Ufm1-specific protease 2 (Ufsp2), Rattus norvegicus

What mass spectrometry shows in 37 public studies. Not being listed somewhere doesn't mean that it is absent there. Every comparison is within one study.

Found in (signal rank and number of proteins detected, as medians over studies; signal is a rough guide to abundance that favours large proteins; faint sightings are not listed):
RCS cells | #980 of 3400 (1 study)
prostate | #1100 of 3900 (1 study)
INS-1E cells | #2100 of 10000 (1 study)
INS-1 832/13 cells | #1500 of 3200 (1 study)
neurointermediate lobe of pituitary | #2600 of 7400 (2 studies, 1800 to 3300)
submandibular gland | #2100 of 4700 (1 study)
frontal cortex | #2500 of 6700 (1 study)
liver | #1900 of 3500 (7 studies, 680 to 3200)
spinal cord | #2600 of 6200 (3 studies, 1400 to 2900)
lateral septum | #2100 of 3800 (1 study)
cardiomyocytes | #2600 of 5500 (1 study)
right atrium | #3000 of 5700 (1 study)
heart | #3200 of 6400 (3 studies, 2900 to 3900)
left atrium | #3000 of 5600 (1 study)
NR8383 cells | #3100 of 6000 (1 study)
kidney | #3500 of 7600 (2 studies, 3400 to 3700)
R28 cells | #2700 of 4200 (1 study)
left ventricle | #3000 of 5400 (1 study)
right ventricle | #3000 of 5300 (1 study)
bone marrow mesenchymal stromal cells | #3600 of 7300 (1 study)
kidney tubules | #3300 of 5900 (1 study)
nucleus accumbens | #3000 of 4600 (1 study)
glomerulus | #3500 of 6200 (1 study)
medial amygdala | #3000 of 4500 (1 study)
cultured neuronal cells | #3600 of 6300 (1 study)
hippocampus | #4200 of 8500 (2 studies, 3300 to 5100)
INS-1 cells | #3300 of 5000 (1 study)
heart primordium | #4400 of 7200 (1 study)
primitive heart tube | #4700 of 7100 (1 study)

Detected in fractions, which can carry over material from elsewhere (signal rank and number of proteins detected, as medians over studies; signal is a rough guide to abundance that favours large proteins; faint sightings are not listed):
INS-1E cells, membranes | #1000 of 9300 (1 study)
liver, microsomes | #1100 of 5400 (1 study)
L6 myoblasts, membranes | #1400 of 6200 (1 study)

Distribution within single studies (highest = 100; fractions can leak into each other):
fractions of INS-1E cells: membranes 100, whole 45, nucleus 21, cytoplasm 19

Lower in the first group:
membrane-enriched fraction of rat L6 myoblast cell line differentiated into myotubes; 7-day myotubes vs undifferentiated myoblasts: 1.4-fold (n=3)

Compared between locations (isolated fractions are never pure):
Rattus norvegicus INS-1E cells; cytoplasm vs total lysate: 2.9-fold lower (n=3)
Rattus norvegicus INS-1E cells; membrane fraction vs total lysate: 1.8-fold higher (n=3)
Rattus norvegicus INS-1E cells; nucleus vs total lysate: 2.2-fold lower (n=3)